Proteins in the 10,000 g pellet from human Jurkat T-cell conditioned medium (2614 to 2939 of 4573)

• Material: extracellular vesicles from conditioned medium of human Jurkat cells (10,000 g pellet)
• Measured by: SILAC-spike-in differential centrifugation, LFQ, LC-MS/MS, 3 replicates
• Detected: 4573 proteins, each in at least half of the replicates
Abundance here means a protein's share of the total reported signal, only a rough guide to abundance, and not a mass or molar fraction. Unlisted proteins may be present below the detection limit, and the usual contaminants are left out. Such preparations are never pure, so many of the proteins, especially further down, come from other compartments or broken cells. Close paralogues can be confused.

• TRMT61A [Q96FX7] | 24 ppm, known location: nucleus
• CARD11 [Q9BXL7] | 24 ppm, known location: cytoplasm and membrane raft
• HYCC2 [Q8IXS8] | 24 ppm, known location: cytoplasm and cytosol
• P4HA1 [P13674] | 24 ppm, known location: endoplasmic reticulum
• PPP4R1 [Q8TF05] | 24 ppm
• RAP1A [P62834] | 24 ppm, known location: cell membrane and cytoplasm
• SEPTIN8 [Q92599] | 24 ppm, known location: cytoplasm and cytoskeleton
• LZIC [Q8WZA0] | 24 ppm
• NTMT1 [Q9BV86] | 24 ppm, known location: nucleus
• CNOT2 [Q9NZN8] | 24 ppm, known location: cytoplasm and nucleus
• TCP11L1 [Q9NUJ3] | 24 ppm
• ALDH5A1 [P51649] | 24 ppm, detected in 2 of 3, known location: mitochondrion
• RBBP5 [Q15291] | 24 ppm, detected in 2 of 3, known location: nucleus
• NDUFA5 [Q16718] | 24 ppm, known location: mitochondrion
• TMEM43 [Q9BTV4] | 23 ppm, known location: endoplasmic reticulum and nucleus
• RBM22 [Q9NW64] | 23 ppm, known location: nucleus and cytoplasm
• DPH5 [Q9H2P9] | 23 ppm
• RIPOR1 [Q6ZS17] | 23 ppm, known location: cytoplasm and Golgi
• GAB2 [Q9UQC2] | 23 ppm, known location: cytoplasm and cell membrane
• GNL3 [Q9BVP2] | 23 ppm, known location: nucleus and nucleolus
• KIFBP [Q96EK5] | 23 ppm, known location: cytoplasm and cytoskeleton
• LAT [O43561] | 23 ppm, known location: cell membrane
• HDHD5 [Q9BXW7] | 23 ppm
• MTMR14 [Q8NCE2] | 23 ppm, known location: cytoplasm
• VAC14 [Q08AM6] | 23 ppm, known location: endosome membrane and microsome membrane
• PPP6R2 [O75170] | 23 ppm, known location: cytoplasm
• STK17B [O94768] | 23 ppm, known location: nucleus and cell membrane
• ABCF3 [Q9NUQ8] | 23 ppm
• TMED9 [Q9BVK6] | 23 ppm, known location: endoplasmic reticulum and Golgi
• GATD1 [Q8NB37] | 23 ppm, known location: secreted and early endosome
• COMMD10 [Q9Y6G5] | 23 ppm, known location: cytoplasm and nucleus
• ARPP19 [P56211] | 23 ppm, known location: cytoplasm
• WASF3 [Q9UPY6] | 23 ppm, known location: cytoplasm and cytoskeleton
• IRF3 [Q14653] | 23 ppm, known location: cytoplasm and nucleus
• RAB4B [P61018] | 23 ppm, known location: cell membrane and early endosome membrane
• CHMP7 [Q8WUX9] | 23 ppm, known location: cytoplasm and nucleus
• GNS [P15586] | 23 ppm, known location: lysosome
• WDR62 [O43379] | 23 ppm, known location: nucleus and cytoplasm
• RBCK1 [Q9BYM8] | 23 ppm
• JAK3 [P52333] | 23 ppm, known location: endomembrane system and cytoplasm
• PRKRA [O75569] | 23 ppm, known location: cytoplasm and perinuclear region
• DPYD [Q12882] | 23 ppm, known location: cytoplasm
• LSAMP [Q13449] | 23 ppm, known location: cell membrane
• FKBP15 [Q5T1M5] | 23 ppm, known location: cytoplasm and cell projection
• RNF214 [Q8ND24] | 23 ppm
• NT5C [Q8TCD5] | 23 ppm, known location: cytoplasm
• MARVELD1 [Q9BSK0] | 23 ppm, detected in 2 of 3, known location: cell membrane and cytoplasm
• CTNNBL1 [Q8WYA6] | 23 ppm, known location: nucleus and cytoplasm
• MESD [Q14696] | 23 ppm, known location: endoplasmic reticulum
• LEF1 [Q9UJU2] | 23 ppm, known location: nucleus
• ACOX1 [Q15067] | 23 ppm, known location: peroxisome
• TPMT [P51580] | 23 ppm, known location: cytoplasm
• SNX8 [Q9Y5X2] | 23 ppm, known location: early endosome membrane
• NOSIP [Q9Y314] | 23 ppm, known location: cytoplasm and nucleus
• HTRA2 [O43464] | 23 ppm, detected in 2 of 3, known location: mitochondrion and endoplasmic reticulum
• CLPB [Q9H078] | 23 ppm, known location: mitochondrion
• SLIRP [Q9GZT3] | 22 ppm, detected in 2 of 3, known location: mitochondrion and nucleus
• MSRA [Q9UJ68] | 22 ppm, known location: mitochondrion and cytoplasm
• LANCL2 [Q9NS86] | 22 ppm, known location: nucleus and cytoplasm
• FTH1 [P02794] | 22 ppm, known location: cytoplasm and lysosome
• CD69 [Q07108] | 22 ppm, known location: cell membrane
• IVNS1ABP [Q9Y6Y0] | 22 ppm, known location: cytoplasm and cytoskeleton
• UQCRQ [O14949] | 22 ppm, known location: mitochondrion
• SLC25A25 [Q6KCM7] | 22 ppm, known location: mitochondrion
• ACYP1 [P07311] | 22 ppm
• HAUS6 [Q7Z4H7] | 22 ppm, known location: cytoplasm and cytoskeleton
• LDB1 [Q86U70] | 22 ppm, known location: nucleus
• IGBP1 [P78318] | 22 ppm, known location: cytoplasm
• VPS45 [Q9NRW7] | 22 ppm, known location: Golgi and endosome membrane
• NF1 [P21359] | 22 ppm, known location: nucleus and nucleolus
• HVCN1 [Q96D96] | 22 ppm, known location: cell membrane and apical cell membrane
• SLC39A14 [Q15043] | 22 ppm, detected in 2 of 3, known location: cell membrane and apical cell membrane
• RDH11 [Q8TC12] | 22 ppm, known location: endoplasmic reticulum
• SEC24D [O94855] | 22 ppm, known location: cytoplasmic vesicle and copii-coated vesicle membrane
• PPP2R5E [Q16537] | 22 ppm, known location: cytoplasm
• HELLS [Q9NRZ9] | 22 ppm, known location: nucleus
• ANKRD13A [Q8IZ07] | 22 ppm, known location: cell membrane and late endosome
• ZNF326 [Q5BKZ1] | 22 ppm, known location: nucleus
• TM9SF3 [Q9HD45] | 22 ppm, known location: membrane
• UFM1 [P61960] | 22 ppm, known location: nucleus and cytoplasm
• FN3KRP [Q9HA64] | 22 ppm, detected in 2 of 3
• PDE6D [O43924] | 22 ppm, detected in 2 of 3, known location: cytoplasm and cytosol
• C9orf78 [Q9NZ63] | 22 ppm, known location: nucleus and chromosome
• PLEKHO1 [Q53GL0] | 22 ppm, known location: cell membrane and nucleus
• FADD [Q13158] | 22 ppm, known location: cytoplasm
• CLPTM1 [O96005] | 22 ppm, known location: membrane
• QNG1 [Q5T6V5] | 22 ppm
• VPS25 [Q9BRG1] | 22 ppm, known location: cytoplasm and endosome membrane
• PEX19 [P40855] | 22 ppm, known location: cytoplasm and peroxisome
• PACS1 [Q6VY07] | 22 ppm, known location: Golgi
• PPP2CB [P62714] | 22 ppm, known location: cytoplasm and nucleus
• LMBRD2 [Q68DH5] | 22 ppm, known location: cell membrane
• RAB9A [P51151] | 22 ppm, known location: cell membrane and endoplasmic reticulum
• TIGAR [Q9NQ88] | 22 ppm, known location: cytoplasm and nucleus
• PVR [P15151] | 22 ppm, known location: cell membrane and secreted
• ANTXR1 [Q9H6X2] | 22 ppm, known location: cell membrane and cell projection
• TNIP1 [Q15025] | 22 ppm, known location: cytoplasm and nucleus
• SYNE2 [Q8WXH0] | 22 ppm, known location: nucleus and sarcoplasmic reticulum membrane
• GSTK1 [Q9Y2Q3] | 22 ppm, known location: peroxisome
• PPIE [Q9UNP9] | 22 ppm, known location: nucleus
• VAMP7 [P51809] | 22 ppm, known location: cytoplasmic vesicle and secretory vesicle membrane
• SLC4A1AP [Q9BWU0] | 21 ppm, known location: nucleus and cytoplasm
• STAU1 [O95793] | 21 ppm, known location: cytoplasm and rough endoplasmic reticulum
• FAT1 [Q14517] | 21 ppm, known location: cell membrane and nucleus
• LRRC1 [Q9BTT6] | 21 ppm, known location: cytoplasm and membrane
• RASSF5 [Q8WWW0] | 21 ppm, detected in 2 of 3, known location: cytoplasm and cytoskeleton
• MGRN1 [O60291] | 21 ppm, known location: early endosome and cytoplasm
• FIP1L1 [Q6UN15] | 21 ppm, known location: nucleus
• HDHD2 [Q9H0R4] | 21 ppm
• WTAP [Q15007] | 21 ppm, known location: nucleus and nucleoplasm
• ZC3H7A [Q8IWR0] | 21 ppm, known location: nucleus
• PPP2R5A [Q15172] | 21 ppm, known location: cytoplasm and nucleus
• MTDH [Q86UE4] | 21 ppm, known location: endoplasmic reticulum and nucleus
• TUBGCP4 [Q9UGJ1] | 21 ppm, known location: cytoplasm and cytoskeleton
• UPF2 [Q9HAU5] | 21 ppm, known location: cytoplasm and perinuclear region
• TSPAN15 [O95858] | 21 ppm, known location: cell membrane and late endosome membrane
• PPWD1 [Q96BP3] | 21 ppm, known location: nucleus
• PIK3CD [O00329] | 21 ppm, known location: cytoplasm
• ARL15 [Q9NXU5] | 21 ppm
• ZFAND2B [Q8WV99] | 21 ppm, known location: endoplasmic reticulum
• SKIC3 [Q6PGP7] | 21 ppm, known location: cytoplasm and nucleus
• OSBPL3 [Q9H4L5] | 21 ppm, known location: endoplasmic reticulum and cytoplasm
• PRRC1 [Q96M27] | 21 ppm, detected in 2 of 3, known location: Golgi and cytoplasm
• QSOX2 [Q6ZRP7] | 21 ppm, known location: membrane and secreted
• CDC20 [Q12834] | 21 ppm, known location: cytoplasm and cytoskeleton
• DENND1C [Q8IV53] | 21 ppm, known location: cytoplasm and cytosol
• GSDMD [P57764] | 21 ppm, known location: cytoplasm and cytosol
• PCBD1 [P61457] | 21 ppm, known location: cytoplasm and nucleus
• FLYWCH2 [Q96CP2] | 21 ppm
• NUP153 [P49790] | 21 ppm, known location: nucleus and nuclear pore complex
• PHKG2 [P15735] | 21 ppm
• TBC1D9B [Q66K14] | 21 ppm, known location: membrane
• TCF12 [Q99081] | 21 ppm, known location: nucleus
• CDC42SE2 [Q9NRR3] | 21 ppm, known location: cytoplasm and cytoskeleton
• KTI12 [Q96EK9] | 21 ppm
• RPS4Y1 [P22090] | 21 ppm
• TRAF2 [Q12933] | 21 ppm, known location: cytoplasm
• NT5DC1 [Q5TFE4] | 21 ppm
• DVL2 [O14641] | 21 ppm, known location: cell membrane and cytoplasm
• TBC1D4 [O60343] | 21 ppm, known location: cytoplasm
• HLA-C [P10321] | 21 ppm, known location: cell membrane and endoplasmic reticulum
• TMC8 [Q8IU68] | 21 ppm, known location: endoplasmic reticulum and Golgi
• EML4 [Q9HC35] | 21 ppm, known location: cytoplasm and cytoskeleton
• VPS50 [Q96JG6] | 21 ppm, known location: recycling endosome and membrane
• EML2 [O95834] | 21 ppm, known location: cytoplasm and cytoskeleton
• FCHSD2 [O94868] | 20 ppm, known location: cytoplasm and cell junction
• VLDLR [P98155] | 20 ppm, known location: cell membrane and membrane
• ARL2BP [Q9Y2Y0] | 20 ppm, known location: cytoplasm and mitochondrion
• OGDH [Q02218] | 20 ppm, known location: mitochondrion and nucleus
• ACOT13 [Q9NPJ3] | 20 ppm, known location: cytoplasm and cytosol
• SPR [P35270] | 20 ppm, known location: cytoplasm
• NIPSNAP2 [O75323] | 20 ppm, detected in 2 of 3, known location: mitochondrion
• DNAAF10 [Q96MX6] | 20 ppm, known location: dynein axonemal particle
• CCAR1 [Q8IX12] | 20 ppm, known location: cytoplasm and perinuclear region
• GIMAP7 [Q8NHV1] | 20 ppm, known location: lipid droplet and cytoplasm
• PPP1R8 [Q12972] | 20 ppm, known location: nucleus and cytoplasm
• PYM1 [Q9BRP8] | 20 ppm, known location: cytoplasm and nucleus
• CSRP2 [Q16527] | 20 ppm, known location: nucleus
• SUPT6H [Q7KZ85] | 20 ppm, known location: nucleus
• LAMTOR2 [Q9Y2Q5] | 20 ppm, known location: late endosome membrane and lysosome
• TSPAN5 [P62079] | 20 ppm, known location: cell membrane
• TCHP [Q9BT92] | 20 ppm, known location: cytoplasm and cytoskeleton
• PDLIM7 [Q9NR12] | 20 ppm, known location: cytoplasm and cytoskeleton
• POLR2C [P19387] | 20 ppm, known location: nucleus
• ASRGL1 [Q7L266] | 20 ppm, known location: cytoplasm
• ARHGAP5 [Q13017] | 20 ppm, known location: cytoplasm and cell membrane
• SCFD1 [Q8WVM8] | 20 ppm, known location: cytoplasm and endoplasmic reticulum
• MICALL1 [Q8N3F8] | 20 ppm, known location: recycling endosome membrane and late endosome membrane
• IAH1 [Q2TAA2] | 20 ppm
• SCARB1 [Q8WTV0] | 20 ppm, known location: cell membrane and membrane
• GRK5 [P34947] | 20 ppm, known location: cytoplasm and nucleus
• UBFD1 [O14562] | 20 ppm
• GNA12 [Q03113] | 20 ppm, known location: cell membrane and lateral cell membrane
• CLCN3 [P51790] | 20 ppm, known location: early endosome membrane and late endosome membrane
• IL17RA [Q96F46] | 20 ppm, known location: cell membrane and secreted
• ATP6AP1 [Q15904] | 20 ppm, detected in 2 of 3, known location: endoplasmic reticulum and cytoplasmic vesicle
• TATDN1 [Q6P1N9] | 20 ppm, detected in 2 of 3, known location: nucleus
• SKA3 [Q8IX90] | 20 ppm, known location: cytoplasm and cytoskeleton
• ARMT1 [Q9H993] | 20 ppm
• EMC1 [Q8N766] | 20 ppm, known location: endoplasmic reticulum
• UBE2S [Q16763] | 20 ppm
• HSDL2 [Q6YN16] | 20 ppm, known location: peroxisome and mitochondrion
• LSM7 [Q9UK45] | 20 ppm, known location: nucleus
• GET4 [Q7L5D6] | 20 ppm, known location: cytoplasm and cytosol
• KIF3A [Q9Y496] | 20 ppm, known location: cytoplasm and cytoskeleton
• DCTN6 [O00399] | 20 ppm, known location: cytoplasm and cytoskeleton
• TRIP6 [Q15654] | 20 ppm, known location: cytoplasm and cytoskeleton
• SAR1A [Q9NR31] | 20 ppm, known location: endoplasmic reticulum and Golgi
• WDR3 [Q9UNX4] | 20 ppm, known location: nucleus and nucleolus
• TRAPPC2L [Q9UL33] | 20 ppm, known location: cytoplasm and perinuclear region
• TMED4 [Q7Z7H5] | 20 ppm, known location: endoplasmic reticulum
• CLPX [O76031] | 20 ppm, known location: mitochondrion
• DECR1 [Q16698] | 19 ppm, known location: mitochondrion
• PRPF3 [O43395] | 19 ppm, known location: nucleus
• TXLNG [Q9NUQ3] | 19 ppm, known location: nucleus and cytoplasm
• HNRNPLL [Q8WVV9] | 19 ppm
• CSNK1E [P49674] | 19 ppm, known location: cytoplasm and nucleus
• HERC5 [Q9UII4] | 19 ppm, known location: cytoplasm and perinuclear region
• ANAPC1 [Q9H1A4] | 19 ppm
• WRNIP1 [Q96S55] | 19 ppm, known location: nucleus and cytoplasm
• IK [Q13123] | 19 ppm, known location: nucleus and nucleoplasm
• EMP3 [P54852] | 19 ppm, detected in 2 of 3, known location: membrane
• SIRT2 [Q8IXJ6] | 19 ppm, known location: nucleus and cytoplasm
• CNOT7 [Q9UIV1] | 19 ppm, known location: nucleus and cytoplasm
• SMARCB1 [Q12824] | 19 ppm, known location: nucleus
• SLC5A3 [P53794] | 19 ppm, known location: apical cell membrane and basolateral cell membrane
• PPP4R2 [Q9NY27] | 19 ppm, known location: cytoplasm and cytoskeleton
• MTHFR [P42898] | 19 ppm
• NDUFA8 [P51970] | 19 ppm, known location: mitochondrion
• TELO2 [Q9Y4R8] | 19 ppm, known location: cytoplasm and membrane
• ALKBH2 [Q6NS38] | 19 ppm, known location: nucleus and nucleolus
• PDZD11 [Q5EBL8] | 19 ppm, known location: secreted and cytoplasm
• EMG1 [Q92979] | 19 ppm, known location: nucleus and nucleolus
• ENY2 [Q9NPA8] | 19 ppm, known location: nucleus and nucleoplasm
• NCBP2 [P52298] | 19 ppm, known location: nucleus and cytoplasm
• SLTM [Q9NWH9] | 19 ppm, known location: nucleus
• ATP11A [P98196] | 19 ppm, known location: cell membrane and early endosome
• PTPRE [P23469] | 19 ppm, known location: cell membrane and cytoplasm
• NMD3 [Q96D46] | 19 ppm, known location: cytoplasm and nucleus
• WAPL [Q7Z5K2] | 19 ppm, known location: nucleus and chromosome
• SLC9A1 [P19634] | 19 ppm, known location: cell membrane and basolateral cell membrane
• ACTR10 [Q9NZ32] | 19 ppm, known location: cytoplasm and cytoskeleton
• LCMT1 [Q9UIC8] | 19 ppm
• MRPL39 [Q9NYK5] | 19 ppm, known location: mitochondrion
• AMPD3 [Q01432] | 19 ppm
• CDC42BPA [Q5VT25] | 19 ppm, known location: cytoplasm and cell projection
• HOMER3 [Q9NSC5] | 19 ppm, known location: cytoplasm and postsynaptic density
• AIDA [Q96BJ3] | 19 ppm
• CDH2 [P19022] | 19 ppm, known location: cell membrane and sarcolemma
• AS3MT [Q9HBK9] | 19 ppm, known location: cytoplasm and cytosol
• NUDCD3 [Q8IVD9] | 19 ppm
• SLIT1 [O75093] | 19 ppm, known location: secreted
• UBTD2 [Q8WUN7] | 19 ppm, known location: cytoplasm
• GFRA1 [P56159] | 19 ppm, detected in 2 of 3, known location: cell membrane and Golgi
• DUSP12 [Q9UNI6] | 19 ppm, known location: nucleus and cytoplasm
• PLEKHB2 [Q96CS7] | 19 ppm, known location: recycling endosome membrane
• CRBN [Q96SW2] | 19 ppm, known location: cytoplasm and nucleus
• PDHA1 [P08559] | 19 ppm, known location: mitochondrion
• NDUFB10 [O96000] | 19 ppm, known location: mitochondrion
• CCDC91 [Q7Z6B0] | 19 ppm, detected in 2 of 3, known location: membrane and Golgi
• SYNGR2 [O43760] | 19 ppm, known location: cytoplasmic vesicle membrane and cytoplasmic vesicle
• TGFBR1 [P36897] | 19 ppm, known location: cell membrane and cell junction
• SPAG5 [Q96R06] | 19 ppm, known location: cytoplasm and cytoskeleton
• PTMS [P20962] | 19 ppm, detected in 2 of 3
• GABPA [Q06546] | 19 ppm, known location: nucleus
• ASCC3 [Q8N3C0] | 19 ppm, known location: nucleus and cytoplasm
• NUMB [P49757] | 19 ppm, known location: cell membrane and endosome membrane
• LACTB2 [Q53H82] | 19 ppm, known location: mitochondrion
• HLTF [Q14527] | 18 ppm, known location: cytoplasm and nucleus
• CTH [P32929] | 18 ppm, known location: cytoplasm
• GCLC [P48506] | 18 ppm
• ATP11B [Q9Y2G3] | 18 ppm, known location: recycling endosome membrane and early endosome
• SRPRB [Q9Y5M8] | 18 ppm, known location: endoplasmic reticulum
• NOTCH1 [P46531] | 18 ppm, known location: cell membrane and late endosome membrane
• VTI1A [Q96AJ9] | 18 ppm, known location: cytoplasmic vesicle and Golgi
• ACBD7 [Q8N6N7] | 18 ppm
• EHBP1L1 [Q8N3D4] | 18 ppm, known location: endosome
• GYG1 [P46976] | 18 ppm, known location: cytoplasm and nucleus
• PUS7 [Q96PZ0] | 18 ppm, known location: nucleus
• TRMT1 [Q9NXH9] | 18 ppm, known location: mitochondrion and nucleus
• RAD21 [O60216] | 18 ppm, known location: nucleus and chromosome
• ELAC2 [Q9BQ52] | 18 ppm, known location: mitochondrion and nucleus
• RIGI [O95786] | 18 ppm, known location: cytoplasm and cell projection
• DHX8 [Q14562] | 18 ppm, known location: nucleus
• NCKIPSD [Q9NZQ3] | 18 ppm, known location: nucleus
• NELFA [Q9H3P2] | 18 ppm, known location: nucleus
• SAMM50 [Q9Y512] | 18 ppm, known location: mitochondrion and cytoplasm
• HSPBP1 [Q9NZL4] | 18 ppm
• CASKIN2 [Q8WXE0] | 18 ppm, known location: cytoplasm
• RPRD1A [Q96P16] | 18 ppm, known location: nucleus
• JOSD1 [Q15040] | 18 ppm, known location: cell membrane and cytoplasm
• DHX29 [Q7Z478] | 18 ppm, known location: cytoplasm
• KLC2 [Q9H0B6] | 18 ppm, known location: cytoplasm and cytoskeleton
• SEMA4A [Q9H3S1] | 18 ppm, known location: cell membrane
• ACY1 [Q03154] | 18 ppm, known location: cytoplasm
• RPTOR [Q8N122] | 18 ppm, known location: lysosome and cytoplasm
• CAMSAP1 [Q5T5Y3] | 18 ppm, detected in 2 of 3, known location: cytoplasm and cytoskeleton
• PAIP2 [Q9BPZ3] | 18 ppm, detected in 2 of 3, known location: cytoplasm
• UBE2Z [Q9H832] | 18 ppm, known location: cytoplasm and nucleus
• FXR2 [P51116] | 18 ppm, known location: cytoplasm and cytoplasmic ribonucleoprotein granule
• SNX12 [Q9UMY4] | 18 ppm, known location: membrane
• TCF7 [P36402] | 18 ppm, known location: nucleus
• CPT2 [P23786] | 18 ppm, known location: mitochondrion
• PPP1R2 [P41236] | 18 ppm
• PRP4K [Q13523] | 18 ppm, known location: nucleus and chromosome
• BAZ1B [Q9UIG0] | 18 ppm, known location: nucleus
• RRP1 [P56182] | 18 ppm, known location: nucleus and nucleolus
• VPS37A [Q8NEZ2] | 18 ppm, known location: late endosome membrane and nucleus
• AGAP2 [Q99490] | 18 ppm, known location: cytoplasm and nucleus
• EIF2B3 [Q9NR50] | 18 ppm, known location: cytoplasm and cytosol
• COMMD6 [Q7Z4G1] | 18 ppm, known location: nucleus and cytoplasm
• CIAO2B [Q9Y3D0] | 18 ppm, known location: nucleus and cytoplasm
• OSBPL8 [Q9BZF1] | 18 ppm, known location: endoplasmic reticulum and nucleus
• NIPSNAP3A [Q9UFN0] | 18 ppm, known location: cytoplasm and cytosol
• SAP18 [O00422] | 18 ppm, known location: nucleus and cytoplasm
• MAP2K1 [Q02750] | 18 ppm, known location: cytoplasm and cytoskeleton
• DAPK3 [O43293] | 18 ppm, known location: nucleus and pml body
• GPKOW [Q92917] | 18 ppm, known location: nucleus
• TBRG4 [Q969Z0] | 18 ppm, known location: mitochondrion
• OTUD6B [Q8N6M0] | 18 ppm
• PREPL [Q4J6C6] | 18 ppm, known location: cytoplasm and cytosol
• OARD1 [Q9Y530] | 18 ppm, known location: nucleus and nucleoplasm
• CDK9 [P50750] | 18 ppm, known location: nucleus and cytoplasm
• TNIK [Q9UKE5] | 18 ppm, known location: nucleus and cytoplasm
• UBAP2 [Q5T6F2] | 18 ppm, known location: nucleus and chromosome
• PFKFB2 [O60825] | 18 ppm
• FLVCR1 [Q9Y5Y0] | 18 ppm, known location: cell membrane and mitochondrion
• IFIT5 [Q13325] | 18 ppm, known location: cell projection and ruffle membrane
• LONP1 [P36776] | 17 ppm, known location: mitochondrion
• CTDSP1 [Q9GZU7] | 17 ppm, known location: nucleus
• RTF1 [Q92541] | 17 ppm, known location: nucleus and nucleoplasm
• UBL4A [P11441] | 17 ppm, known location: cytoplasm and cytosol
• ZRANB2 [O95218] | 17 ppm, known location: nucleus
• XYLB [O75191] | 17 ppm
• ILVBL [A1L0T0] | 17 ppm, known location: endoplasmic reticulum
• SPECC1L [Q69YQ0] | 17 ppm, known location: cytoplasm and cytoskeleton
• METTL16 [Q86W50] | 17 ppm, known location: nucleus and cytoplasm
• C1orf21 [Q9H246] | 17 ppm
• COG6 [Q9Y2V7] | 17 ppm, known location: Golgi
• RNF20 [Q5VTR2] | 17 ppm, known location: nucleus
• DRAP1 [Q14919] | 17 ppm, known location: nucleus
• VAMP3 [Q15836] | 17 ppm, known location: early endosome membrane and recycling endosome membrane
• MAP3K7 [O43318] | 17 ppm, known location: cytoplasm and cell membrane
• EIF4EBP2 [Q13542] | 17 ppm, known location: cytoplasm and nucleus
• SLC44A2 [Q8IWA5] | 17 ppm, known location: cell membrane and mitochondrion
• UBAC1 [Q9BSL1] | 17 ppm, known location: cytoplasm